Title: ras-1 (Protein ras-1), Neurospora crassa

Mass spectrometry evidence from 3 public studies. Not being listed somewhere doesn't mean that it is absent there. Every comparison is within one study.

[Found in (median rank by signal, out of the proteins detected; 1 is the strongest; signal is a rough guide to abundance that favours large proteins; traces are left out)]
cultured cells | rank 1200 of 3200 (2 studies, 900 to 1500)
mycelium | rank 1600 of 3600 (1 study)
conidia | rank 1900 of 3600 (1 study)